Proteome of untreated Pseudomonas aeruginosa PAO1 in Mueller-Hinton broth at 2 h (1 to 262 of 2628)

The laboratory reference strain PAO1 was grown without any treatment in cation-adjusted Mueller-Hinton broth and harvested 2 h into the experiment. These cultures served as untreated controls in a study of antibiotic responses. Whole-cell proteomes were measured by label-free mass spectrometry.

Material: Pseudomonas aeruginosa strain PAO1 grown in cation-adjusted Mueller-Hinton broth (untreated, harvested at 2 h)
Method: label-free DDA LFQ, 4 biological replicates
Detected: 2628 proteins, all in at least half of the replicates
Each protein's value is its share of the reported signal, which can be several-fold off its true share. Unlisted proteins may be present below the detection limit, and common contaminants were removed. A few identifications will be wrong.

Elongation factor Tu (tufA): 48000 ppm; Chaperonin GroEL (groEL): 44000 ppm; Elongation factor G 1 (fusA): 18000 ppm; Outer membrane porin F (oprF): 16000 ppm; DNA-directed RNA polymerase subunit beta (rpoB): 13000 ppm; Small ribosomal subunit protein bS1 (rpsA): 13000 ppm; DNA-directed RNA polymerase subunit beta' (rpoC): 13000 ppm; Succinate--CoA ligase [ADP-forming] subunit beta (sucC): 11000 ppm; ATP synthase subunit beta (atpD): 11000 ppm.
Large ribosomal subunit protein uL2 (rplB): 10000 ppm; Large ribosomal subunit protein uL1 (rplA): 9400 ppm; ATP synthase subunit alpha (atpA): 8900 ppm; Trigger factor (tig): 8900 ppm; Chaperone protein DnaK (dnaK): 8700 ppm; Co-chaperonin GroES (groES): 8500 ppm; Small ribosomal subunit protein uS2 (rpsB): 7800 ppm; Elongation factor Ts (tsf): 7400 ppm; Small ribosomal subunit protein uS3 (rpsC): 7300 ppm.
Large ribosomal subunit protein bL25 (rplY): 7200 ppm; Large ribosomal subunit protein uL6 (rplF): 7000 ppm; DNA-binding protein HU-beta (hupB): 6900 ppm; Aconitate hydratase B (acnB): 6900 ppm; Large ribosomal subunit protein uL15 (rplO): 6800 ppm; Pyruvate dehydrogenase E1 component (aceE): 6700 ppm; Alkyl hydroperoxide reductase C (ahpC): 6500 ppm; Acyl carrier protein 1 (acpP1): 6300 ppm; Small ribosomal subunit protein uS7 (rpsG): 6100 ppm.
Succinate--CoA ligase [ADP-forming] subunit alpha (sucD): 6100 ppm; Dihydrolipoyl dehydrogenase (lpdG): 6000 ppm; Chaperone protein HtpG (htpG): 6000 ppm; Large ribosomal subunit protein uL10 (rplJ): 5700 ppm; Small ribosomal subunit protein uS4 (rpsD): 5500 ppm; Large ribosomal subunit protein uL5 (rplE): 5500 ppm; DNA-directed RNA polymerase subunit alpha (rpoA): 5300 ppm; Bifunctional protein PutA (putA): 5200 ppm; Dihydrolipoyllysine-residue succinyltransferase component of 2-oxoglutarate dehydrogenase complex (sucB): 5200 ppm.
Isocitrate dehydrogenase [NADP] (icd): 5100 ppm; Small ribosomal subunit protein uS13 (rpsM): 5100 ppm; Small ribosomal subunit protein uS5 (rpsE): 5000 ppm; Large ribosomal subunit protein bL17 (rplQ): 5000 ppm; Polyribonucleotide nucleotidyltransferase (pnp): 4900 ppm; Large ribosomal subunit protein bL19 (rplS): 4900 ppm; Large ribosomal subunit protein uL3 (rplC): 4800 ppm; Succinate dehydrogenase flavoprotein subunit (sdhA): 4800 ppm; 2-oxoglutarate dehydrogenase E1 component (sucA): 4800 ppm.
Large ribosomal subunit protein bL9 (rplI): 4700 ppm; Large ribosomal subunit protein bL21 (rplU): 4700 ppm; Small ribosomal subunit protein uS11 (rpsK): 4600 ppm; Ribonucleoside-diphosphate reductase (nrdA): 4400 ppm; Large ribosomal subunit protein uL22 (rplV): 4400 ppm; Large ribosomal subunit protein uL11 (rplK): 4400 ppm; Type IV major pilin protein PilA (pilA): 4400 ppm; Small ribosomal subunit protein uS10 (rpsJ): 4300 ppm; Large ribosomal subunit protein uL4 (rplD): 4300 ppm.
Small ribosomal subunit protein bS6 (rpsF): 4200 ppm; Large ribosomal subunit protein uL29 (rpmC): 4200 ppm; Isocitrate dehydrogenase [NADP] (idh): 4200 ppm; NADP-dependent malic enzyme (PA5046): 4100 ppm; Adenosylhomocysteinase (ahcY): 4000 ppm; Translation initiation factor IF-2 (infB): 3800 ppm; Large ribosomal subunit protein uL16 (rplP): 3800 ppm; B-type flagellin (fliC): 3800 ppm; Probable cold-shock protein (PA0456): 3800 ppm.
Small ribosomal subunit protein uS8 (rpsH): 3500 ppm; Nucleoside diphosphate kinase (ndk): 3500 ppm; Large ribosomal subunit protein uL14 (rplN): 3400 ppm; Small ribosomal subunit protein uS9 (rpsI): 3300 ppm; Large ribosomal subunit protein uL24 (rplX): 3300 ppm; Dihydrolipoyllysine-residue acetyltransferase component of pyruvate dehydrogenase complex (aceF): 3200 ppm; Superoxide dismutase [Fe] (sodB): 3000 ppm; Glyceraldehyde-3-phosphate dehydrogenase (PA3001): 3000 ppm; Major outer membrane lipoprotein (oprI): 3000 ppm.
Citrate synthase (gltA): 2900 ppm; Large ribosomal subunit protein bL12 (rplL): 2900 ppm; Thioredoxin peroxidase (PA3529): 2800 ppm; Enolase (eno): 2600 ppm; Phosphoenolpyruvate carboxykinase (ATP) (pckA): 2600 ppm; Electron transfer flavoprotein subunit beta (etfB): 2600 ppm; ATP synthase gamma chain (atpG): 2600 ppm; Arginine deiminase (arcA): 2600 ppm; Porin D (oprD): 2600 ppm.
Inosine-5'-monophosphate dehydrogenase (guaB): 2600 ppm; Electron transfer flavoprotein subunit alpha (etfA): 2600 ppm; Succinate dehydrogenase iron-sulfur subunit (sdhB): 2500 ppm; Large ribosomal subunit protein uL13 (rplM): 2500 ppm; Small ribosomal subunit protein uS19 (rpsS): 2400 ppm; 3-oxoacyl-[acyl-carrier-protein] synthase 1 (fabB): 2400 ppm; S-adenosylmethionine synthase (metK): 2400 ppm; Phosphoenolpyruvate synthase (ppsA): 2300 ppm; Large ribosomal subunit protein bL31 (rpmE): 2300 ppm.
Small ribosomal subunit protein uS12 (rpsL): 2300 ppm; Carbamoyl phosphate synthase large chain (carB): 2300 ppm; RNA polymerase sigma factor RpoD (rpoD): 2300 ppm; Elongation factor P (efp): 2200 ppm; Aspartate ammonia-lyase (aspA): 2200 ppm; Large ribosomal subunit protein bL28 (rpmB): 2200 ppm; NAD-specific glutamate dehydrogenase (gdhB): 2200 ppm; Probable periplasmic serine endoprotease DegP-like (mucD): 2200 ppm; ATP synthase subunit b (atpF): 2100 ppm.
Ribonuclease E (rne): 2100 ppm; Large ribosomal subunit protein bL20 (rplT): 2100 ppm; Large ribosomal subunit protein uL18 (rplR): 2100 ppm; Lysine--tRNA ligase (lysS): 2100 ppm; Inorganic pyrophosphatase (ppa): 2100 ppm; Large ribosomal subunit protein uL23 (rplW): 2100 ppm; Biotin carboxylase (accC): 2000 ppm; 5-aminovalerate aminotransferase DavT (davT): 2000 ppm; CTP synthase (pyrG): 2000 ppm.
Ketol-acid reductoisomerase (NADP(+)) (ilvC): 2000 ppm; GMP synthase [glutamine-hydrolyzing] (guaA): 2000 ppm; Probable DNA binding protein (PA3940): 2000 ppm; Transketolase (tktA): 2000 ppm; Malonyl CoA-acyl carrier protein transacylase (fabD): 1900 ppm; Probable outer membrane protein (PA2760): 1900 ppm; Protein GrpE (grpE): 1900 ppm; Small ribosomal subunit protein bS16 (rpsP): 1900 ppm; Small ribosomal subunit protein uS17 (rpsQ): 1900 ppm.
Adenylosuccinate synthetase (purA): 1800 ppm; Peptidoglycan-associated lipoprotein (pal): 1800 ppm; Large ribosomal subunit protein bL27 (rpmA): 1800 ppm; Transcription termination/antitermination protein NusA (nusA): 1800 ppm; Fructose-bisphosphate aldolase (fba): 1800 ppm; Acetyl-coenzyme A carboxylase carboxyl transferase subunit alpha (accA): 1800 ppm; Enoyl-[acyl-carrier-protein] reductase [NADH] (fabV): 1800 ppm; Aspartate--tRNA(Asp/Asn) ligase (aspS): 1700 ppm; Transcription termination factor Rho (rho): 1700 ppm.
Glutamine synthetase (glnA): 1700 ppm; Biotin carboxyl carrier protein of acetyl-CoA carboxylase (accB): 1600 ppm; 3-oxoacyl-[acyl-carrier-protein] reductase FabG (fabG): 1600 ppm; Large ribosomal subunit protein bL33 (rpmG): 1600 ppm; Phosphoribosylformylglycinamidine synthase (purL): 1600 ppm; Aspartate aminotransferase (aspC): 1600 ppm; Probable outer membrane protein (PA1288): 1600 ppm; Protein translocase subunit SecA (secA): 1600 ppm; RidA family protein (PA5339): 1600 ppm.
Chaperone protein ClpB (clpB): 1600 ppm; Valine--tRNA ligase (valS): 1500 ppm; Ribonucleoside-diphosphate reductase subunit beta (nrdB): 1500 ppm; Ornithine carbamoyltransferase, catabolic (arcB): 1500 ppm; Outer membrane protein OprG (oprG): 1500 ppm; DNA gyrase subunit B (gyrB): 1500 ppm; Isoleucine--tRNA ligase (ileS): 1500 ppm; Serine hydroxymethyltransferase 3 (glyA3): 1500 ppm; Cell shape-determining protein MreB (mreB): 1400 ppm.
Small ribosomal subunit protein bS21 (rpsU): 1400 ppm; Major cold shock protein CspA (cspA): 1400 ppm; Alanine--tRNA ligase (alaS): 1400 ppm; MvaT (mvaT): 1400 ppm; Probable cytochrome c1 (PA4429): 1400 ppm; ATP-dependent RNA helicase RhlE (rhlE): 1400 ppm; Ribosome-recycling factor (frr): 1400 ppm; Leucine--tRNA ligase (leuS): 1300 ppm; Energy-dependent translational throttle protein EttA (ettA): 1300 ppm.
DNA gyrase subunit A (gyrA): 1300 ppm; Transcription termination/antitermination protein NusG (nusG): 1300 ppm; Azurin (azu): 1300 ppm; Protein-export protein SecB (secB): 1300 ppm; Fumarate hydratase class I (PA4333): 1300 ppm; Thioredoxin (trxA): 1300 ppm; Beta-ketoacyl-[acyl-carrier-protein] synthase FabY (fabY): 1300 ppm; Small ribosomal subunit protein uS15 (rpsO): 1300 ppm; D-3-phosphoglycerate dehydrogenase (serA): 1300 ppm.
Threonine--tRNA ligase (thrS): 1300 ppm; Glutarate-semialdehyde dehydrogenase (davD): 1200 ppm; UPF0312 protein PA0423 (PA0423): 1200 ppm; Proline--tRNA ligase (proS): 1200 ppm; Protein RecA (recA): 1200 ppm; Small ribosomal subunit protein uS14 (rpsN): 1200 ppm; ATP synthase subunit delta (atpH): 1200 ppm; ATP-dependent Clp protease ATP-binding subunit ClpX (clpX): 1200 ppm; uroporphyrinogen-III C-methyltransferase (PA0510): 1200 ppm.
Beta sliding clamp (dnaN): 1100 ppm; Insulin-cleaving metalloproteinase outer membrane protein (icmP): 1100 ppm; Bacterioferritin BfrB (bfrB): 1100 ppm; Translation initiation factor IF-3 (infC): 1100 ppm; UspA domain-containing protein (PA3309): 1100 ppm; Large ribosomal subunit protein bL32 (rpmF): 1100 ppm; Glycine zipper domain-containing protein (PA0070): 1100 ppm; Ribose-phosphate pyrophosphokinase (prs): 1100 ppm; Tyrosine--tRNA ligase 2 (tyrS2): 1100 ppm.
Peptidyl-prolyl cis-trans isomerase (PA3262): 1100 ppm; 4-hydroxyphenylpyruvate dioxygenase (hpd): 1100 ppm; Lon protease (lon): 1100 ppm; Phosphoglycerate kinase (pgk): 1100 ppm; S1 motif domain-containing protein (PA5201): 1100 ppm; Large ribosomal subunit assembly factor BipA (typA): 1100 ppm; Probable malate:quinone oxidoreductase 2 (mqo2): 1100 ppm; UDP-N-acetyl-D-glucosamine 6-dehydrogenase (wbpA): 1000 ppm; Pyruvate kinase (pykA): 1000 ppm.
Argininosuccinate synthase (argG): 1000 ppm; Cytosol aminopeptidase (pepA): 1000 ppm; Thiol peroxidase (tpx): 1000 ppm; Succinylornithine transaminase/acetylornithine aminotransferase (aruC): 1000 ppm; Glutamyl-tRNA(Gln) amidotransferase subunit A (gatA): 1000 ppm; Adenylosuccinate lyase (purB): 1000 ppm; Small ribosomal subunit protein bS18 (rpsR): 990 ppm; Glycine--tRNA ligase beta subunit (glyS): 990 ppm; Malate synthase G (glcB): 970 ppm.
Probable malate:quinone oxidoreductase 1 (mqo1): 970 ppm; Sulfite reductase (cysI): 960 ppm; RNA polymerase-binding transcription factor DksA (dksA): 960 ppm; NADH-quinone oxidoreductase subunit G (nuoG): 950 ppm; Catalase A (katA): 950 ppm; Anaerobically-induced outer membrane porin OprE (oprE): 950 ppm; Phenylalanine--tRNA ligase beta subunit (pheT): 920 ppm; Glutamine--tRNA ligase (glnS): 920 ppm; Ribosome-binding ATPase YchF (ychF): 910 ppm.
Ferredoxin--NADP reductase (fpr): 910 ppm; Aspartyl/glutamyl-tRNA(Asn/Gln) amidotransferase subunit B (gatB): 900 ppm; RNA-binding protein Hfq (hfq): 900 ppm; Probable aldehyde dehydrogenase (PA5312): 900 ppm; Methionine--tRNA ligase (metG): 880 ppm; Membrane protein insertase YidC (yidC): 880 ppm; Small ribosomal subunit protein bS20 (rpsT): 870 ppm; RNA polymerase-associated protein RapA (rapA): 870 ppm; Septum site-determining protein MinD (minD): 870 ppm.
Soluble pyridine nucleotide transhydrogenase (sthA): 860 ppm; Large ribosomal subunit protein uL30 (rpmD): 850 ppm; Arginine--tRNA ligase (argS): 850 ppm; Glutamate--tRNA ligase (gltX): 840 ppm; Adenylate kinase (adk): 840 ppm; Phosphoribosylaminoimidazole-succinocarboxamide synthase (purC): 840 ppm; Glutamate-1-semialdehyde 2,1-aminomutase (hemL): 840 ppm; Glutaredoxin (PA3533): 840 ppm; Cbb3-type cytochrome c oxidase subunit (ccoP1): 830 ppm.
Isocitrate lyase (PA2634): 830 ppm; Ubiquinol-cytochrome c reductase iron-sulfur subunit (PA4431): 820 ppm; Aspartate-semialdehyde dehydrogenase (asd): 820 ppm; serine-type D-Ala-D-Ala carboxypeptidase (dacC): 820 ppm; Cysteine desulfurase IscS (iscS): 810 ppm; glutaryl-CoA dehydrogenase (ETF) (gcdH): 810 ppm; Outer membrane protein assembly factor BamA (opr86): 810 ppm; Protein translocase subunit SecD (secD): 810 ppm; Probable carbamoyl transferase (PA5005): 800 ppm.
Periplasmic chaperone PpiD (ppiD): 800 ppm; Aminoglycoside phosphotransferase domain-containing protein (PA4701): 800 ppm; Glycine zipper 2TM domain-containing protein (PA1053): 800 ppm; Succinate dehydrogenase cytochrome b556 subunit (sdhC): 800 ppm; Bifunctional purine biosynthesis protein PurH (purH): 790 ppm; Phosphoribosylformylglycinamidine cyclo-ligase (purM): 770 ppm; Multidrug resistance protein MexA (mexA): 770 ppm; Probable dna-binding stress protein (PA0962): 760 ppm; Electron transfer flavoprotein-ubiquinone oxidoreductase (PA2953): 760 ppm.
Cell division protein FtsZ (ftsZ): 760 ppm; Protein HflK (hflK): 760 ppm; Outer membrane protein assembly factor BamC (PA1011): 760 ppm; Recombination-associated protein RdgC (rdgC): 750 ppm; Transcription elongation factor GreA (greA): 750 ppm; DNA topoisomerase 1 (topA): 750 ppm; UDP-N-acetylglucosamine 1-carboxyvinyltransferase (murA): 750 ppm; Peptidyl-prolyl cis-trans isomerase C (ppiC2): 740 ppm; NADH-quinone oxidoreductase subunit F (nuoF): 730 ppm.
Chaperone protein DnaJ (dnaJ): 730 ppm; Threonine synthase (thrC): 730 ppm; ATP-dependent protease ATPase subunit HslU (hslU): 730 ppm; Aminopeptidase N (pepN): 730 ppm; NH(3)-dependent NAD(+) synthetase (nadE): 720 ppm; Peptidyl-prolyl cis-trans isomerase (ppiB): 700 ppm; Aspartokinase (lysC): 700 ppm; site-specific DNA-methyltransferase (adenine-specific) (PA2735): 700 ppm; 4-hydroxy-tetrahydrodipicolinate synthase (dapA): 700 ppm.
ATP-dependent RNA helicase RhlB (rhlB): 700 ppm.

Elongation factors Tu and G, the chaperonin GroEL, the major porin OprF, RNA polymerase subunits and many ribosomal proteins head the list, as expected for growing bacteria. Citric acid cycle enzymes such as succinyl-CoA synthetase and 2-oxoglutarate dehydrogenase are also prominent. Regulators such as RhlR and WspR are among the least abundant proteins detected. Values are each protein's share of the total protein signal, not absolute amounts.